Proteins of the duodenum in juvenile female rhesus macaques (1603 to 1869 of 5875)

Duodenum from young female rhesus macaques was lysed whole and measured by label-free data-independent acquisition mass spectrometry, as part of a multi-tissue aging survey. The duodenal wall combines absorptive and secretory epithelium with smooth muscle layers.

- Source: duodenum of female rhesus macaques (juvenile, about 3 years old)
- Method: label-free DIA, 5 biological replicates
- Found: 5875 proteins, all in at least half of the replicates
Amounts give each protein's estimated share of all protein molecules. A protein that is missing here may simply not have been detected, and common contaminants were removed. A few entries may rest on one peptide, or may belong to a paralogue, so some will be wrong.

Nucleolar protein 56 (NOP56): 43 ppm; A0A1D5RJM5: 43 ppm; Methylmalonyl-CoA mutase, mitochondrial (MMUT): 43 ppm; Histamine N-methyltransferase (HNMT): 43 ppm; Polyadenylate-binding protein (PABPC4): 43 ppm; Serine and arginine rich splicing factor 11 (SRSF11): 43 ppm; LSM12 homolog (LSM12): 43 ppm; Dolichyl-diphosphooligosaccharide--protein glycosyltransferase subunit STT3B (STT3B): 43 ppm; LRP chaperone MESD (MESD): 43 ppm; RNA-binding protein 47 (RBM47): 43 ppm; AP-2 complex subunit sigma (AP2S1): 43 ppm; Glutathione peroxidase (GPX2): 43 ppm; Glucosamine-6-phosphate isomerase (GNPDA1): 43 ppm; CCHC-type domain-containing protein (EGK_04008): 43 ppm; Magnesium-dependent phosphatase 1 (TINF2): 43 ppm; Inosine-5'-monophosphate dehydrogenase (IMPDH2): 43 ppm.
F7GG28: 43 ppm; Propionyl-CoA carboxylase beta chain, mitochondrial (PCCB): 43 ppm; Extended synaptotagmin-2 (ESYT2): 43 ppm; Chromobox 3 (CBX3): 43 ppm; F6VD19: 43 ppm; RNA binding motif protein 39 (RBM39): 43 ppm; CDGSH iron-sulfur domain-containing protein 2 (CISD2): 43 ppm; A0A1D5QE69: 43 ppm; Large ribosomal subunit protein uL23m (MRPL23): 43 ppm; Importin 7 (IPO7): 43 ppm; SEC24 homolog D, COPII coat complex component (SEC24D): 43 ppm; F6PU89: 43 ppm; N-acylneuraminate cytidylyltransferase (CMAS): 42 ppm; RUN and FYVE domain-containing protein 1 (RUFY1): 42 ppm; Transmembrane protein 33 (TMEM33): 42 ppm; Acylamino-acid-releasing enzyme (APEH): 42 ppm.
Quinone oxidoreductase (CRYZ): 42 ppm, detected in 4 of 5; Syntaxin-7 (STX7): 42 ppm; Tensin-1 (EGK_04781): 42 ppm; Large ribosomal subunit protein bL9m (MRPL9): 42 ppm; AP-2 complex subunit mu (AP2M1): 42 ppm; DCC-interacting protein 13-alpha (APPL1): 42 ppm; A0A1D5R162: 42 ppm; Ribonucleoprotein PTB-binding 1 (RAVER1): 42 ppm; F7BS81: 42 ppm; Mitochondrial carnitine/acylcarnitine carrier protein (SLC25A20): 42 ppm; Proteasome subunit beta (PSMB7): 42 ppm; I2CYY2: 42 ppm; FYVE and coiled-coil domain-containing protein 1 (FYCO1): 42 ppm; Disintegrin and metalloproteinase domain-containing protein 10 (EGK_17531): 42 ppm; Pyrroline-5-carboxylate reductase (PYCR2): 42 ppm; palmitoyl-protein hydrolase (LYPLA2): 42 ppm.
Malignant T-cell-amplified sequence (MCTS1): 42 ppm; Guanine nucleotide-binding protein-like 1 (GNL1): 42 ppm; cAMP-dependent protein kinase type I-alpha regulatory subunit (PRKAR1A): 42 ppm; Unconventional myosin-VI (MYO6): 42 ppm; Methylosome subunit pICln (CLNS1A): 42 ppm; Small nuclear ribonucleoprotein-associated protein (SNRPB): 41 ppm; MICOS complex subunit MIC13 (A0A1D5QSH8): 41 ppm; A0A1D5QDQ9: 41 ppm; Protein phosphatase 1 regulatory subunit 12C (PPP1R12C): 41 ppm; A0A1D5QDE4: 41 ppm; F7DT48: 41 ppm; F6U3G9: 41 ppm; RNA-binding protein Luc7-like (LUC7L2): 41 ppm; Ras-related protein Rab-3 (RAB3B): 41 ppm; Acireductone dioxygenase (ADI1): 41 ppm; Small ribosomal subunit protein mS27 (MRPS27): 41 ppm.
Small ribosomal subunit protein mS39 (PTCD3): 41 ppm; Glycogen debranching enzyme (AGL): 41 ppm; non-specific serine/threonine protein kinase (TP53RK): 41 ppm; Isochorismatase domain containing 2 (F7DWN8): 41 ppm; PDZ GRASP-type domain-containing protein (EGK_04526): 41 ppm; Cytochrome b5 type B (CYB5B): 41 ppm; A0A1D5R0S2: 41 ppm; U6 snRNA-associated Sm-like protein LSm6 (LSM6): 41 ppm; Ubiquitin-fold modifier-conjugating enzyme 1 (UFC1): 40 ppm; Actin-related protein 2/3 complex subunit 5 (ARPC5L): 40 ppm; Phospholipase B-like (PLBD1): 40 ppm; Polyadenylate-binding protein 5 (PABPC5): 40 ppm; Tubulointerstitial nephritis antigen-like isoform 1 (TINAGL1): 40 ppm; Sorting nexin-2 (SNX2): 40 ppm; Sarcoglycan delta (EGK_17064): 40 ppm; non-specific serine/threonine protein kinase (PAK1): 40 ppm.
Oxaloacetate tautomerase FAHD1, mitochondrial (FAHD1): 40 ppm; ILEI/PANDER domain-containing protein (EGK_11526): 40 ppm; Promotilin (MLN): 40 ppm, detected in 4 of 5; E3 ubiquitin/ISG15 ligase TRIM25 (TRIM25): 40 ppm; Tubulin beta chain (EGK_16310): 40 ppm; Aminoacyl tRNA synthase complex-interacting multifunctional protein 2 (AIMP2): 40 ppm; A0A1D5Q4Q7: 40 ppm; Tripeptidyl-peptidase 1 (EGK_06529): 40 ppm; Epidermal growth factor receptor kinase substrate 8-like protein 3 (EPS8L3): 40 ppm; A0A1D5RGV4: 40 ppm; Cytochrome c oxidase assembly protein COX16 homolog, mitochondrial (COX16): 40 ppm; Transmembrane protein 97 (TMEM97): 40 ppm; Serine/threonine-protein phosphatase (PPP1CC): 40 ppm; Man1/Src1-like C-terminal domain-containing protein (EGK_14797): 40 ppm; Kininogen 1 (KNG1): 40 ppm; BolA-like protein 2 (BOLA2): 40 ppm.
Vacuolar protein sorting-associated protein 29 (VPS29): 40 ppm; CXXC motif containing zinc binding protein (CZIB): 40 ppm; Cytoplasmic dynein 1 intermediate chain 2 (DYNC1I2): 39 ppm; Splicing factor 3A subunit 1 (SF3A1): 39 ppm; Protein SCO1 homolog, mitochondrial (SCO1): 39 ppm; Alpha-L-fucosidase (EGK_15287): 39 ppm; Pre-mRNA-processing-splicing factor 8 (PRPF8): 39 ppm; A0A1D5R8V4: 39 ppm; Thioredoxin-like protein 1 (TXNL1): 39 ppm; Phosphatidylinositol transfer protein beta isoform (PITPNB): 39 ppm; Phosphopantothenate--cysteine ligase (EGK_00637): 39 ppm; Cathepsin K (CTSS): 39 ppm; Deaminated glutathione amidase (NIT1): 39 ppm; Serine/arginine-rich splicing factor 9 (SRSF9): 39 ppm; Isoleucine--tRNA ligase, cytoplasmic (IARS): 39 ppm; Isoamyl acetate-hydrolyzing esterase 1 homolog (IAH1): 39 ppm.
Acetyl-coenzyme A synthetase, cytoplasmic (ACSS2): 39 ppm; Carbonic anhydrase (EGK_08613): 39 ppm; ADP ribosylation factor interacting protein 1 (ARFIP1): 39 ppm; Receptor expression-enhancing protein (REEP5): 39 ppm; Uncharacterized protein (LOC714226): 39 ppm; AP-1 complex subunit gamma (EGK_12965): 39 ppm; Anion exchange protein (SLC4A4): 39 ppm; Isoleucine--tRNA ligase, mitochondrial (IARS2): 39 ppm; 26S proteasome non-ATPase regulatory subunit 1 (PSMD1): 39 ppm; Desmocollin 2 (DSC2): 39 ppm; TNFAIP3 interacting protein 3 (TNIP3): 39 ppm; Serine--tRNA ligase, mitochondrial (SARS2): 39 ppm; 26S proteasome regulatory subunit 10B (PSMC6): 39 ppm; A0A1D5Q9F0: 39 ppm; A0A1D5QG35: 39 ppm; phosphopyruvate hydratase (ENO2): 39 ppm.
peptidylprolyl isomerase (AIP): 39 ppm; Nesprin-2 (EGK_18277): 39 ppm; Alkylglycerone-phosphate synthase (AGPS): 39 ppm; F7GVF3: 39 ppm; Proteoglycan 3, pro eosinophil major basic protein 2 (PRG3): 38 ppm; Cystatin-C (CST3): 38 ppm; A0A1D5Q088: 38 ppm; Rho guanine nucleotide exchange factor 37 (EGK_17013): 38 ppm, detected in 4 of 5; PDZ and LIM domain 5 (PDLIM5): 38 ppm; F6TVW3: 38 ppm; Nucleolysin TIAR (TIAL1): 38 ppm; Asparagine--tRNA ligase, cytoplasmic (EGK_09713): 38 ppm; Vacuolar protein-sorting-associated protein 25 (VPS25): 38 ppm; Nucleobindin-2 (NUCB2): 38 ppm; E3 UFM1-protein ligase 1 (UFL1): 38 ppm; Prostaglandin reductase 2 (PTGR2): 38 ppm.
Atlastin GTPase 3 (ATL3): 38 ppm; N-acetyl-D-glucosamine kinase (NAGK): 38 ppm; A0A1D5RCT4: 38 ppm; DnaJ heat shock protein family (Hsp40) member C11 (DNAJC11): 38 ppm; A0A1D5QL96: 38 ppm; H9FVN2: 37 ppm; Exportin-1 (XPO1): 37 ppm; S-methyl-5'-thioadenosine phosphorylase (MTAP): 37 ppm; VAMP associated protein B and C (VAPB): 37 ppm; Complement factor H (CFH): 37 ppm; Aly/REF export factor (ALYREF): 37 ppm; Lipase maturation factor (LMF2): 37 ppm, detected in 4 of 5; Proteolipid protein 2 (PLP2): 37 ppm; CWC25 spliceosome associated protein homolog (CWC25): 37 ppm, detected in 3 of 5; Phosphoserine phosphatase (LOC715687): 37 ppm; Afadin (AFDN): 37 ppm.
F7CKN8: 37 ppm; small monomeric GTPase (RAB8A): 37 ppm; WD repeat-containing protein 70 (WDR70): 37 ppm; Phosphoenolpyruvate carboxykinase, cytosolic [GTP] (PCK1): 37 ppm; A0A1D5QNG0: 37 ppm; Beta-2-syntrophin (SNTB2): 37 ppm; FACT complex subunit (SUPT16H): 37 ppm; Pyridoxine-5'-phosphate oxidase (PNPO): 37 ppm; Spermine synthase (SMS): 37 ppm; V-type proton ATPase subunit (ATP6V0D1): 37 ppm; A0A1D5Q933: 37 ppm; Migration and invasion enhancer 1 (MIEN1): 37 ppm; 26S proteasome non-ATPase regulatory subunit 13 (PSMD13): 37 ppm; FXYD domain-containing ion transport regulator (FXYD3): 37 ppm; Phospholipid-transporting ATPase (ATP8B3): 36 ppm; Spermatid perinuclear RNA-binding protein (STRBP): 36 ppm.
F7GLL7: 36 ppm; A0A1D5QVT3: 36 ppm, detected in 4 of 5; Aminopeptidase B (RNPEP): 36 ppm; 5'-AMP-activated protein kinase catalytic subunit alpha-1 (PRKAA1): 36 ppm; ATP-citrate synthase (ACLY): 36 ppm; A0A1D5QQR3: 36 ppm; Protein disulfide-isomerase A5 (PDIA5): 36 ppm; A0A1D5QGW4: 36 ppm; A0A1D5QKM8: 36 ppm; A0A1D5Q2Z9: 36 ppm; Guanylate binding protein family member 6 (GBP6): 36 ppm; F7GXQ7: 36 ppm; Serine/threonine-protein kinase 24 (STK24): 36 ppm; A0A1D5QU77: 36 ppm; Apolipoprotein B-100 (APOB): 36 ppm; Phosphoribosyl pyrophosphate synthase-associated protein 2 (PRPSAP2): 36 ppm.
F6TU25: 36 ppm; Peroxisomal 2,4-dienoyl-CoA reductase [(3E)-enoyl-CoA-producing] (DECR2): 36 ppm; Antigen peptide transporter 1 (TAP1): 36 ppm; PRA1 family protein (PRAF2): 36 ppm, detected in 4 of 5; Probable ATP-dependent RNA helicase DDX6 (EGK_06964): 36 ppm; RNA binding protein, mRNA processing factor (RBPMS): 36 ppm; Heterogeneous nuclear ribonucleoprotein H2 (LOC703365): 36 ppm; A0A1D5RB70: 36 ppm; Prolow-density lipoprotein receptor-related protein 1 (LRP1): 36 ppm; Carboxypeptidase (CPVL): 36 ppm; Poly(U)-binding-splicing factor PUF60 (PUF60): 36 ppm; A1 protein (Mamu-A): 36 ppm; Galectin-3-binding protein (LGALS3BP): 36 ppm; Complement component C9 (C9): 36 ppm; A0A1D5R2G8: 36 ppm; H/ACA ribonucleoprotein complex subunit (GAR1): 36 ppm.
Ectonucleoside triphosphate diphosphohydrolase 1 (F7EFW1): 36 ppm; Calcium-transporting ATPase (ATP2B4): 36 ppm; Tubulin-folding cofactor B (EGK_10515): 36 ppm; Dynamin-like GTPase OPA1, mitochondrial (OPA1): 36 ppm; A0A1D5Q2R3: 35 ppm; CYFIP related Rac1 interactor B (CYRIB): 35 ppm; Receptor-type tyrosine-protein phosphatase C (PTPRC): 35 ppm; Prostaglandin reductase 1 (LOC711690): 35 ppm, detected in 4 of 5; Cholecystokinin (CCK): 35 ppm, detected in 4 of 5; Cytochrome c oxidase assembly factor 6 homolog (COA6): 35 ppm; F7GWU2: 35 ppm; G7MJ16: 35 ppm; hexokinase (HKDC1): 35 ppm; GrpE protein homolog (GRPEL1): 35 ppm; Protein CDV3 homolog isoform b (CDV3): 35 ppm; glycogenin glucosyltransferase (GYG1): 35 ppm.
F6W1J6: 35 ppm; A0A1D5RBJ0: 35 ppm; Alpha-aminoadipic semialdehyde dehydrogenase (EGK_06591): 35 ppm, detected in 3 of 5; Alpha-mannosidase (MAN2B1): 35 ppm; Ras-related protein Rab-4 (RAB4A): 35 ppm; glutaminase (GLS): 35 ppm; HIT domain-containing protein (EGK_16822): 35 ppm; Myosin light chain kinase 2, skeletal/cardiac muscle (MYLK2): 35 ppm, detected in 4 of 5; RNA-binding protein EWS (EWSR1): 35 ppm; Kinesin light chain (KLC4): 35 ppm; A0A1D5RH63: 35 ppm; Immunglobulin light chain variable region (A0A0H4LFI5): 35 ppm, detected in 4 of 5; Large ribosomal subunit protein mL37 (MRPL37): 35 ppm; Protein phosphatase 1A (PPM1A): 35 ppm; AP-1 complex subunit mu-1 (AP1M1): 35 ppm; Ubiquilin 1 (UBQLN1): 35 ppm.
A0A1D5QMZ9: 35 ppm; Mitogen-activated protein kinase 13 (MAPK13): 35 ppm; ADP-ribosylation factor (ARF5): 35 ppm; Dihydropyrimidine dehydrogenase [NADP(+)] (DPYD): 35 ppm; Large ribosomal subunit protein mL45 (MRPL45): 34 ppm; Serine/arginine repetitive matrix 2 (SRRM2): 34 ppm; Small glutamine-rich tetratricopeptide repeat-containing protein alpha (SGTA): 34 ppm; Elongation factor Ts, mitochondrial (TSFM): 34 ppm; Signal transducer and activator of transcription (STAT3): 34 ppm; A0A1D5R913: 34 ppm; WD40 repeat-containing protein SMU1 (SMU1): 34 ppm; Importin subunit alpha (KPNA6): 34 ppm; Signal recognition particle 72 (SRP72): 34 ppm; 2-methoxy-6-polyprenyl-1,4-benzoquinol methylase, mitochondrial (COQ5): 34 ppm; Tyrosine-protein kinase (LYN): 34 ppm; Carboxypeptidase A3 (CPA3): 34 ppm.
Metadherin (MTDH): 34 ppm; GDP-L-fucose synthase (GFUS): 34 ppm; Serine and arginine rich splicing factor 6 (SRSF6): 34 ppm; Lactase/phlorizin hydrolase (LCT): 34 ppm; Aldehyde dehydrogenase (ALDH3B1): 34 ppm; Inosine-5'-monophosphate dehydrogenase (IMPDH1): 34 ppm; FERM domain containing kindlin 3 (FERMT3): 34 ppm; Sphingosine-1-phosphate lyase 1 (SGPL1): 34 ppm; Fibulin-5 (FBLN5): 34 ppm; F7F0H8: 34 ppm; Epidermal growth factor receptor kinase substrate 8-like protein 2 (EPS8L2): 34 ppm.